== OCA6 (Putative tyrosine-protein phosphatase OCA6), Saccharomyces cerevisiae ==

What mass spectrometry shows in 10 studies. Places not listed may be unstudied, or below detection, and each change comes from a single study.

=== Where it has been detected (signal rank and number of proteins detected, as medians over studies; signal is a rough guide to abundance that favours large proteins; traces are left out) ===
cultured cells  #2700 of 4400 (5 studies, 2000 to 2900)

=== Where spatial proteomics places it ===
cytosol  yeast cells

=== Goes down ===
nitrogen limitation (C/N 30) vs carbon limitation, in Saccharomyces cerevisiae chemostat cultures at dilution rate 0.2 per hour: 1.5-fold (n=2)
nitrogen limitation (C/N 50) vs carbon limitation, in Saccharomyces cerevisiae chemostat cultures at dilution rate 0.2 per hour: 1.8-fold (n=2)

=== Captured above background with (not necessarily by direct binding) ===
His-Hsc82 pull-down vs untagged strain pull-down, in cobalt-affinity pull-downs from UV-irradiated Saccharomyces cerevisiae W303 cells: quantified only in His-Hsc82 WT (n=3)
FLAG-tagged Jlp2 pull-down vs HA-tagged Jlp2 control, in anti-FLAG pull-downs from Saccharomyces cerevisiae cells: quantified only in Jlp2-FLAG (n=4)

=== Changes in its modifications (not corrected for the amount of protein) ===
S211 phosphorylation (Q12454): starvation vs exponential growth, in Saccharomyces cerevisiae BY4741 cells: 4.4-fold higher (n=2)
T189 phosphorylation (Q12454): 8 days of starvation vs exponential growth, both untreated, in Saccharomyces cerevisiae cells grown in SD medium: 3.1-fold higher (n=3)